# Oryza sativa P0596H10.38-1 GHMP kinase-like

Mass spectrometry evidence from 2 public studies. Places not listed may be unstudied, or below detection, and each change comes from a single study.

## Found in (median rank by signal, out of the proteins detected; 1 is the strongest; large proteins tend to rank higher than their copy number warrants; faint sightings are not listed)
leaf	no. 2300 of 7700 (2 studies, 2000 to 2600)
seed	no. 3300 of 6000 (1 study)

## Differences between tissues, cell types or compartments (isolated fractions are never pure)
Oryza sativa; seed vs leaf: 1.6× lower (n=3)